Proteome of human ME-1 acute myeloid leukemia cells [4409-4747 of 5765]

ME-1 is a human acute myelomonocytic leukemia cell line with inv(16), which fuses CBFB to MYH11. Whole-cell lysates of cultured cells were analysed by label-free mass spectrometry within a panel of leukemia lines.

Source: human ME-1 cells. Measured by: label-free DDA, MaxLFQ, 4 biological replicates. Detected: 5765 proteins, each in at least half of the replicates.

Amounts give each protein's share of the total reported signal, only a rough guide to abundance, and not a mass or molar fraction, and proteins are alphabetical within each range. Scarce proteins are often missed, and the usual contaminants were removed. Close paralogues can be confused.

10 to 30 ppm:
sn-1-specific diacylglycerol lipase ABHD11 (ABHD11) [Q8NFV4]; Peroxisomal acyl-coenzyme A oxidase 3 (ACOX3) [O15254]; Lysosomal acid phosphatase (ACP2) [P11117]; ATPase family gene 2 protein homolog B (AFG2B) [Q9BVQ7]; Aftiphilin (AFTPH) [Q6ULP2]; A-kinase anchor protein 11 (AKAP11) [Q9UKA4]; Delta-aminolevulinic acid dehydratase (ALAD) [P13716]; Dolichyl pyrophosphate Man9GlcNAc2 alpha-1,3-glucosyltransferase (ALG6) [Q9Y672]; AP-1 complex subunit sigma-2 (AP1S2) [P56377]; E3 ubiquitin-protein ligase ARIH2 (ARIH2) [O95376]; Aurora kinase A (AURKA) [O14965]; Aurora kinase B (AURKB) [Q96GD4]; Galactosylgalactosylxylosylprotein 3-beta-glucuronosyltransferase 3 (B3GAT3) [O94766]; Biogenesis of lysosome-related organelles complex 1 subunit 2 (BLOC1S2) [Q6QNY1]; Protein Njmu-R1 (C17orf75) [Q9HAS0]; Splicing factor Cactin (CACTIN) [Q8WUQ7]; Calcium/calmodulin-dependent protein kinase type II subunit delta (CAMK2D) [Q13557]; Coiled-coil and C2 domain-containing protein 1B (CC2D1B) [Q5T0F9]; Coiled-coil domain-containing protein 117 (CCDC117) [Q8IWD4]; Cyclin-H (CCNH) [P51946]; CD70 antigen (CD70) [P32970]; CDP-diacylglycerol--inositol 3-phosphatidyltransferase (CDIPT) [O14735]; CCAAT/enhancer-binding protein alpha (CEBPA) [P49715]; Centrosomal protein of 41 kDa (CEP41) [Q9BYV8]; Centrin-2 (CETN2) [P41208].
Casein kinase I isoform gamma-2 (CSNK1G2) [P78368]; Cytohesin-1 (CYTH1) [Q15438]; DNA damage-binding protein 2 (DDB2) [Q92466]; DENN domain-containing protein 4C (DENND4C) [Q5VZ89]; Diacylglycerol kinase alpha (DGKA) [P23743]; DNA (cytosine-5)-methyltransferase 3A (DNMT3A) [Q9Y6K1]; Docking protein 2 (DOK2) [O60496]; Kinetochore-associated protein DSN1 homolog (DSN1) [Q9H410]; Dynein light chain Tctex-type 1 (DYNLT1) [P63172]; Eukaryotic translation initiation factor 4E type 2 (EIF4E2) [O60573]; Elongator complex protein 4 (ELP4) [Q96EB1]; Elongator complex protein 5 (ELP5) [Q8TE02]; EGF domain-specific O-linked N-acetylglucosamine transferase (EOGT) [Q5NDL2]; 40-kDa huntingtin-associated protein (F8A1) [P23610]; Protein FAM133B (FAM133B/FAM133A) [Q5BKY9]; Forkhead box protein K2 (FOXK2) [Q01167]; Plasma alpha-L-fucosidase (FUCA2) [Q9BTY2]; UAP56-interacting factor (FYTTD1) [Q96QD9]; Guanylate-binding protein 1 (GBP1) [P32455]; Lysophospholipase D GDPD1 (GDPD1) [Q8N9F7]; Gap junction alpha-1 protein (GJA1) [P17302]; mRNA export factor GLE1 (GLE1) [Q53GS7]; Guanine nucleotide-binding protein G(I)/G(S)/G(O) subunit gamma-7 (GNG7) [O60262]; RAB6-interacting golgin (GORAB) [Q5T7V8]; Glycerol-3-phosphate acyltransferase 4 (GPAT4) [Q86UL3].
Hematopoietic prostaglandin D synthase (HPGDS) [O60760]; Intercellular adhesion molecule 2 (ICAM2) [P13598]; Intraflagellar transport protein 25 homolog (IFT25) [Q9Y547]; Bifunctional arginine demethylase and lysyl-hydroxylase JMJD6 (JMJD6) [Q6NYC1]; Lysine-specific demethylase 2B (KDM2B) [Q8NHM5]; KIF-binding protein (KIFBP) [Q96EK5]; Kinesin light chain 4 (KLC4) [Q9NSK0]; Krueppel-like factor 16 (KLF16) [Q9BXK1]; Dolichyl-diphosphooligosaccharide--protein glycosyltransferase subunit KCP2 (KRTCAP2) [Q8N6L1]; Protein LLP homolog (LLPH) [Q9BRT6]; Endoplasmic reticulum junction formation protein lunapark (LNPK) [Q9C0E8]; Ligand-dependent nuclear receptor-interacting factor 1 (LRIF1) [Q5T3J3]; Volume-regulated anion channel subunit LRRC8C (LRRC8C) [Q8TDW0]; Alpha-mannosidase 2 (MAN2A1) [Q16706]; MAP/microtubule affinity-regulating kinase 3 (MARK3) [P27448]; Chromatin modification-related protein MEAF6 (MEAF6) [Q9HAF1]; Mediator of RNA polymerase II transcription subunit 8 (MED8) [Q96G25]; Protein MIS12 homolog (MIS12) [Q9H081]; Mis18-binding protein 1 (MIS18BP1) [Q6P0N0]; Mixed lineage kinase domain-like protein (MLKL) [Q8NB16]; Motile sperm domain-containing protein 2 (MOSPD2) [Q8NHP6]; MRG/MORF4L-binding protein (MRGBP) [Q9NV56]; Large ribosomal subunit protein bL32m (MRPL32) [Q9BYC8]; NADH-ubiquinone oxidoreductase chain 5 (MT-ND5) [P03915]; Matrix-remodeling-associated protein 7 (MXRA7) [P84157].
Transcriptional activator Myb (MYB) [P10242]; Neutrophil cytosol factor 4 (NCF4) [Q15080]; Nuclear envelope integral membrane protein 1 (NEMP1) [O14524]; Nuclear transcription factor Y subunit beta (NFYB) [P25208]; NF-kappa-B inhibitor-interacting Ras-like protein 2 (NKIRAS2) [Q9NYR9]; Nucleoside diphosphate kinase homolog 7 (NME7) [Q9Y5B8]; Nicotinamide/nicotinic acid mononucleotide adenylyltransferase 3 (NMNAT3) [Q96T66]; GATOR1 complex protein NPRL2 (NPRL2) [Q8WTW4]; Histone-lysine N-methyltransferase NSD2 (NSD2) [O96028]; Non-structural maintenance of chromosomes element 3 homolog (NSMCE3) [Q96MG7]; Nucleotide triphosphate diphosphatase NUDT15 (NUDT15) [Q9NV35]; ORM1-like protein 1 (ORMDL1) [Q9P0S3]; Serine/threonine-protein kinase PAK 1 (PAK1) [Q13153]; Phosphatase and actin regulator 4 (PHACTR4) [Q8IZ21]; PIN2/TERF1-interacting telomerase inhibitor 1 (PINX1) [Q96BK5]; Pogo transposable element with KRAB domain (POGK) [Q9P215]; Ras-related protein Rab-33A (RAB33A) [Q14088]; RanBP-type and C3HC4-type zinc finger-containing protein 1 (RBCK1) [Q9BYM8]; RNA-binding motif, single-stranded-interacting protein 1 (RBMS1) [P29558]; RNA-binding protein with multiple splicing 2 (RBPMS2) [Q6ZRY4]; Receptor-interacting serine/threonine-protein kinase 2 (RIPK2) [O43353]; RING-box protein 2 (RNF7) [Q9UBF6]; Reticulon-4 receptor (RTN4R) [Q9BZR6]; RWD domain-containing protein 4 (RWDD4) [Q6NW29]; Stearoyl-CoA desaturase (SCD) [O00767].
Sphingosine-1-phosphate phosphatase 1 (SGPP1) [Q9BX95]; Sedoheptulokinase (SHPK) [Q9UHJ6]; E3 ubiquitin-protein ligase SHPRH (SHPRH) [Q149N8]; Kidney mitochondrial carrier protein 1 (SLC25A30) [Q5SVS4]; Solute carrier family 2, facilitated glucose transporter member 3 (SLC2A3/SLC2A14) [P11169]; Solute carrier family 35 member F2 (SLC35F2) [Q8IXU6]; Sodium-coupled neutral amino acid transporter 5 (SLC38A5) [Q8WUX1]; Solute carrier family 66 member 2 (SLC66A2) [Q8N2U9]; Nonsense-mediated mRNA decay factor SMG9 (SMG9) [Q9H0W8]; STING ER exit protein (STEEP1) [Q9H5V9]; Serine/threonine-protein kinase 3 (STK3) [Q13188]; Syntaxin-10 (STX10) [O60499]; Testis-expressed protein 30 (TEX30) [Q5JUR7]; Transcription factor AP-4 (TFAP4) [Q01664]; Mitochondrial import inner membrane translocase subunit Tim10 B (TIMM10B) [Q9Y5J6]; TATA element modulatory factor (TMF1) [P82094]; Transmembrane and ubiquitin-like domain-containing protein 1 (TMUB1) [Q9BVT8]; Trafficking protein particle complex subunit 6B (TRAPPC6B) [Q86SZ2]; tRNA-splicing endonuclease subunit Sen2 (TSEN2) [Q8NCE0]; Tetraspanin-4 (TSPAN4) [O14817]; Terminal uridylyltransferase 4 (TUT4) [Q5TAX3]; Ubiquitin-like domain-containing CTD phosphatase 1 (UBLCP1) [Q8WVY7]; Uracil-DNA glycosylase (UNG) [P13051]; Ubiquitin carboxyl-terminal hydrolase 22 (USP22) [Q9UPT9]; UDP-glucuronic acid decarboxylase 1 (UXS1) [Q8NBZ7].
Vacuolar protein sorting-associated protein 37B (VPS37B) [Q9H9H4]; Tryptophan--tRNA ligase, mitochondrial (WARS2) [Q9UGM6]; WW domain-binding protein 2 (WBP2) [Q969T9]; WD repeat and coiled-coil-containing protein (WDCP) [Q9H6R7]; tRNA (34-2'-O)-methyltransferase regulator WDR6 (WDR6) [Q9NNW5]; Palmitoyltransferase ZDHHC5 (ZDHHC5) [Q9C0B5]; Zinc finger protein with KRAB and SCAN domains 1 (ZKSCAN1) [P17029]; Zinc finger protein 516 (ZNF516) [Q92618]; Cytoplasmic 60S subunit biogenesis factor ZNF622 (ZNF622) [Q969S3]; Protein zwilch homolog (ZWILCH) [Q9H900].

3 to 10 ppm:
Actin-related protein 5 (ACTR5) [Q9H9F9]; Arf-GAP with GTPase, ANK repeat and PH domain-containing protein 3 (AGAP3) [Q96P47]; GDP-Man:Man(3)GlcNAc(2)-PP-Dol alpha-1,2-mannosyltransferase (ALG11) [Q2TAA5]; N-acetylglucosamine-6-phosphate deacetylase (AMDHD2) [Q9Y303]; Ankyrin repeat domain-containing protein 13D (ANKRD13D) [Q6ZTN6]; ADP-ribosylation factor-like protein 8A (ARL8A) [Q96BM9]; Sodium/potassium-transporting ATPase subunit beta-1 (ATP1B1) [P05026]; Phospholipid-transporting ATPase IA (ATP8A1) [Q9Y2Q0]; Bromodomain adjacent to zinc finger domain protein 2A (BAZ2A) [Q9UIF9]; BCL11 transcription factor A (BCL11A) [Q9H165]; Bcl-2-like protein 11 (BCL2L11) [O43521]; BolA-like protein 3 (BOLA3) [Q53S33]; Caspase activity and apoptosis inhibitor 1 (CAAP1) [Q9H8G2]; Voltage-dependent calcium channel subunit alpha-2/delta-1 (CACNA2D1) [P54289].
Soluble calcium-activated nucleotidase 1 (CANT1) [Q8WVQ1]; Caveolae-associated protein 2 (CAVIN2) [O95810]; 3-oxoacyl-[acyl-carrier-protein] reductase (CBR4) [Q8N4T8]; Coiled-coil domain-containing protein 50 (CCDC50) [Q8IVM0]; Thyroid transcription factor 1-associated protein 26 (CCDC59) [Q9P031]; Coiled-coil domain-containing protein 88B (CCDC88B) [A6NC98]; Coiled-coil domain-containing protein 91 (CCDC91) [Q7Z6B0]; Coiled-coil domain-containing protein 97 (CCDC97) [Q96F63]; Myeloid cell surface antigen CD33 (CD33) [P20138]; Complement decay-accelerating factor (CD55) [P08174]; Chromodomain Y-like protein (CDYL) [Q9Y232]; Centrosomal protein 43 (CEP43) [O95684]; Chondroitin sulfate glucuronyltransferase (CHPF2) [Q9P2E5]; COX assembly mitochondrial protein homolog (CMC1) [Q7Z7K0].
CUE domain-containing protein 2 (CUEDC2) [Q9H467]; Pre-mRNA-splicing factor CWC25 homolog (CWC25) [Q9NXE8]; Plasma membrane ascorbate-dependent reductase CYBRD1 (CYBRD1) [Q53TN4]; mRNA-decapping enzyme 1B (DCP1B) [Q8IZD4]; C-myc promoter-binding protein (DENND4A) [Q7Z401]; DNA fragmentation factor subunit beta (DFFB) [O76075]; Dehydrogenase/reductase SDR family member 1 (DHRS1) [Q96LJ7]; Probable ATP-dependent RNA helicase DHX35 (DHX35) [Q9H5Z1]; ATP synthase subunit s, mitochondrial (DMAC2L) [Q99766]; DnaJ homolog subfamily A member 4 (DNAJA4) [Q8WW22]; Protein DOP1B (DOP1B) [Q9Y3R5]; Sister chromatid cohesion protein DCC1 (DSCC1) [Q9BVC3]; E3 ubiquitin-protein ligase DTX3L (DTX3L) [Q8TDB6]; Transcription factor E2F4 (E2F4) [Q16254].
Elongator complex protein 6 (ELP6) [Q0PNE2]; Echinoderm microtubule-associated protein-like 2 (EML2) [O95834]; Cytosolic endo-beta-N-acetylglucosaminidase (ENGASE) [Q8NFI3]; DNA excision repair protein ERCC-1 (ERCC1) [P07992]; DNA repair endonuclease XPF (ERCC4) [Q92889]; DNA excision repair protein ERCC-6-like (ERCC6L) [Q2NKX8]; Probable fibrosin-1 (FBRS) [Q9HAH7]; rRNA-processing protein FCF1 homolog (FCF1) [Q9Y324]; IgG receptor FcRn large subunit p51 (FCGRT) [P55899]; Fibronectin type III domain-containing protein 3B (FNDC3B) [Q53EP0]; RNA-binding protein FXR2 (FXR2) [P51116]; GRB2-associated-binding protein 2 (GAB2) [Q9UQC2]; Protein GAPT (GAPT) [Q8N292]; DNA-directed RNA polymerase II subunit GRINL1A (GCOM1) [H8Y6P7].
GDP-D-glucose phosphorylase 1 (GDPGP1) [Q6ZNW5]; G protein pathway suppressor 2 (GPS2) [Q13227]; GRAM domain-containing protein 4 (GRAMD4) [Q6IC98]; Glutathione S-transferase Mu 3 (GSTM3) [P21266]; 3-hydroxyanthranilate 3,4-dioxygenase (HAAO) [P46952]; Polyamine deacetylase HDAC10 (HDAC10) [Q969S8]; Hepatoma-derived growth factor-related protein 3 (HDGFL3) [Q9Y3E1]; HEAT repeat-containing protein 6 (HEATR6) [Q6AI08]; E3 ubiquitin-protein ligase HECTD3 (HECTD3) [Q5T447]; Hemogen (HEMGN) [Q9BXL5]; Probable E3 ubiquitin-protein ligase HERC1 (HERC1) [Q15751]; Abasic site processing protein HMCES (HMCES) [Q96FZ2]; BLOC-2 complex member HPS6 (HPS6) [Q86YV9]; Iron-sulfur cluster co-chaperone protein HscB (HSCB) [Q8IWL3].
Heat shock 70 kDa protein 4L (HSPA4L) [O95757]; Interferon-related developmental regulator 2 (IFRD2) [Q12894]; Cation-independent mannose-6-phosphate receptor (IGF2R) [P11717]; Protein IMPACT (IMPACT) [Q9P2X3]; Inner centromere protein (INCENP) [Q9NQS7]; SOSS complex subunit C (INIP) [Q9NRY2]; Influenza virus NS1A-binding protein (IVNS1ABP) [Q9Y6Y0]; Katanin p80 WD40 repeat-containing subunit B1 (KATNB1) [Q9BVA0]; Uncharacterized protein KIAA0930 (KIAA0930) [Q6ICG6]; Kinesin-like protein KIF20B (KIF20B) [Q96Q89]; Kinesin light chain 2 (KLC2) [Q9H0B6]; Krev interaction trapped protein 1 (KRIT1) [O00522]; Lipase maturation factor 2 (LMF2) [Q9BU23]; Leucine-rich repeat and calponin homology domain-containing protein 1 (LRCH1) [Q9Y2L9].
Mitogen-activated protein kinase kinase kinase 20 (MAP3K20) [Q9NYL2]; Mitogen-activated protein kinase kinase kinase 4 (MAP3K4) [Q9Y6R4]; E3 ubiquitin-protein ligase MARCHF5 (MARCHF5) [Q9NX47]; MARVEL domain-containing protein 1 (MARVELD1) [Q9BSK0]; MAU2 chromatid cohesion factor homolog (MAU2) [Q9Y6X3]; Methyl-CpG-binding domain protein 4 (MBD4) [O95243]; Mediator of RNA polymerase II transcription subunit 27 (MED27) [Q6P2C8]; Mediator of RNA polymerase II transcription subunit 6 (MED6) [O75586]; Homeobox protein Meis1 (MEIS1) [O00470]; Menin (MEN1) [O00255]; rRNA N(6)-adenosine-methyltransferase METTL5 (METTL5) [Q9NRN9]; MAX gene-associated protein (MGA) [Q8IWI9]; Multiple inositol polyphosphate phosphatase 1 (MINPP1) [Q9UNW1]; Malonyl-CoA decarboxylase, mitochondrial (MLYCD) [O95822].
Methylmalonic aciduria type A protein, mitochondrial (MMAA) [Q8IVH4]; Mitochondrial pyruvate carrier 2 (MPC2) [O95563]; Myosin phosphatase Rho-interacting protein (MPRIP) [Q6WCQ1]; Mitochondrial inner membrane protein Mpv17 (MPV17) [P39210]; Mitochondrial fission regulator 1-like (MTFR1L) [Q9H019]; Mitochondrial ribosome-associated GTPase 1 (MTG1) [Q9BT17]; 5-formyltetrahydrofolate cyclo-ligase (MTHFS) [P49914]; Phosphatidylinositol-3,5-bisphosphate 3-phosphatase MTMR14 (MTMR14) [Q8NCE2]; Multivesicular body subunit 12A (MVB12A) [Q96EY5]; Diphosphomevalonate decarboxylase (MVD) [P53602]; Mitotic-spindle organizing protein 2A (MZT2A) [Q6P582]; NADH dehydrogenase (ubiquinone) complex I, assembly factor 6 (NDUFAF6) [Q330K2]; Protein NEDD1 (NEDD1) [Q8NHV4]; Uncharacterized protein NKAPD1 (NKAPD1) [Q6ZUT1].
NK-tumor recognition protein (NKTR) [P30414]; NOP protein chaperone 1 (NOPCHAP1) [Q8N5I9]; Transforming growth factor beta activator LRRC33 (NRROS) [Q86YC3]; tRNA (cytosine(72)-C(5))-methyltransferase NSUN6 (NSUN6) [Q8TEA1]; N-terminal Xaa-Pro-Lys N-methyltransferase 1 (NTMT1) [Q9BV86]; Inactive ubiquitin thioesterase OTULINL (OTULINL) [Q9NUU6]; Presenilin-associated rhomboid-like protein, mitochondrial (PARL) [Q9H300]; PAS domain-containing serine/threonine-protein kinase (PASK) [Q96RG2]; Lymphokine-activated killer T-cell-originated protein kinase (PBK) [Q96KB5]; Dual specificity calcium/calmodulin-dependent 3',5'-cyclic nucleotide phosphodiesterase 1B (PDE1B) [Q01064]; GPI ethanolamine phosphate transferase 2, catalytic subunit (PIGG) [Q5H8A4]; GPI ethanolamine phosphate transferase 1 (PIGN) [O95427]; Serine/threonine-protein kinase PLK1 (PLK1) [P53350]; Phospholipid transfer protein (PLTP) [P55058].
Mismatch repair endonuclease PMS2 (PMS2) [P54278]; DNA-directed RNA polymerase III subunit RPC6 (POLR3F) [Q9H1D9]; Phosphopantothenoylcysteine decarboxylase (PPCDC) [Q96CD2]; E3 ubiquitin-protein ligase PPP1R11 (PPP1R11) [O60927]; Serine/threonine-protein phosphatase 2A catalytic subunit beta isoform (PPP2CB) [P62714]; Serine/threonine-protein phosphatase 2B catalytic subunit beta isoform (PPP3CB) [P16298]; Pre-mRNA-splicing factor 18 (PRPF18) [Q99633]; Pseudouridine-5'-phosphatase (PUDP) [Q08623]; Peroxisomal membrane protein 2 (PXMP2) [Q9NR77]; Ras-related protein Rab-43 (RAB43) [Q86YS6]; RNA-binding motif protein, X-linked 2 (RBMX2) [Q9Y388]; Proto-oncogene c-Rel (REL) [Q04864]; Riboflavin kinase (RFK) [Q969G6]; RanBP2-like and GRIP domain-containing protein 3 (RGPD3) [A6NKT7].
Regulator of G-protein signaling 14 (RGS14) [O43566]; Ras and Rab interactor 3 (RIN3) [Q8TB24]; E3 ubiquitin-protein ligase RNF169 (RNF169) [Q8NCN4]; E3 ubiquitin-protein ligase RNF181 (RNF181) [Q9P0P0]; Active regulator of SIRT1 (RPS19BP1) [Q86WX3]; Probable ribosome biogenesis protein RLP24 (RSL24D1) [Q9UHA3]; RWD domain-containing protein 1 (RWDD1) [Q9H446]; Spindle assembly abnormal protein 6 homolog (SASS6) [Q6UVJ0]; Serine dehydratase-like (SDSL) [Q96GA7]; Protein transport protein Sec61 subunit gamma (SEC61G) [P60059]; Sentrin-specific protease 3 (SENP3) [Q9H4L4]; Histone-lysine N-methyltransferase SETDB1 (SETDB1) [Q15047]; Protein SHQ1 homolog (SHQ1) [Q6PI26]; SIN3-HDAC complex-associated factor (SINHCAF) [Q9NP50].
NAD-dependent protein deacylase sirtuin-6 (SIRT6) [Q8N6T7]; Solute carrier family 12 member 7 (SLC12A7) [Q9Y666]; Mitochondrial dicarboxylate carrier (SLC25A10) [Q9UBX3]; Proton-coupled zinc antiporter SLC30A9, mitochondrial (SLC30A9) [Q6PML9]; Solute carrier family 35 member F6 (SLC35F6) [Q8N357]; Sodium-coupled neutral amino acid symporter 1 (SLC38A1) [Q9H2H9]; Zinc transporter ZIP6 (SLC39A6) [Q13433]; Large neutral amino acids transporter small subunit 3 (SLC43A1) [O75387]; Smad nuclear-interacting protein 1 (SNIP1) [Q8TAD8]; SPRY domain-containing protein 4 (SPRYD4) [Q8WW59]; Protein SREK1IP1 (SREK1IP1) [Q8N9Q2]; Protein SSXT (SS18) [Q15532]; Single-stranded DNA-binding protein 2 (SSBP2) [P81877]; Stonin-2 (STON2) [Q8WXE9].
Syntaxin-3 (STX3) [Q13277]; Synaptojanin-2-binding protein (SYNJ2BP) [P57105]; Transcription initiation factor TFIID subunit 10 (TAF10) [Q12962]; Transcription initiation factor TFIID subunit 12 (TAF12) [Q16514]; Serine/threonine-protein kinase TAO1 (TAOK1) [Q7L7X3]; Tubulin-specific chaperone cofactor E-like protein (TBCEL) [Q5QJ74]; TATA-box-binding protein (TBP/TBPL2) [P20226]; T-complex protein 11-like protein 1 (TCP11L1) [Q9NUJ3]; Dimethyladenosine transferase 1, mitochondrial (TFB1M) [Q8WVM0]; 52 kDa repressor of the inhibitor of the protein kinase (THAP12) [O43422]; Probable tRNA(His) guanylyltransferase (THG1L) [Q9NWX6]; Transmembrane protein 11, mitochondrial (TMEM11) [P17152]; Transmembrane protein 256 (TMEM256) [Q8N2U0]; Transmembrane protein 87A (TMEM87A) [Q8NBN3].
Transmembrane protein with metallophosphoesterase domain (TMPPE) [Q6ZT21]; tRNA dimethylallyltransferase (TRIT1) [Q9H3H1]; tRNA-splicing endonuclease subunit Sen54 (TSEN54) [Q7Z6J9]; Tetratricopeptide repeat protein 33 (TTC33) [Q6PID6]; Tetratricopeptide repeat protein 38 (TTC38) [Q5R3I4]; Speckle targeted PIP5K1A-regulated poly(A) polymerase (TUT1) [Q9H6E5]; Terminal uridylyltransferase 7 (TUT7) [Q5VYS8]; Ubiquitin-associated domain-containing protein 1 (UBAC1) [Q9BSL1]; Ubiquinol-cytochrome c reductase complex assembly factor 6 (UQCC6) [Q69YU5]; WW domain-binding protein 4 (WBP4) [O75554]; WD repeat domain phosphoinositide-interacting protein 2 (WIPI2) [Q9Y4P8]; E3 ubiquitin-protein ligase XIAP (XIAP) [P98170]; Xylulose kinase (XYLB) [O75191]; Protein YIF1A (YIF1A) [O95070].
Protein YIPF5 (YIPF5) [Q969M3]; Splicing factor YJU2 (YJU2) [Q9BW85]; Zinc finger CCCH domain-containing protein 7B (ZC3H7B) [Q9UGR2]; Zinc finger CCHC domain-containing protein 17 (ZCCHC17) [Q9NP64]; Zinc finger protein 384 (ZNF384) [Q8TF68]; Zinc finger protein 428 (ZNF428) [Q96B54]; Zinc finger protein 460 (ZNF460) [Q14592]; Zinc finger protein 687 (ZNF687) [Q8N1G0].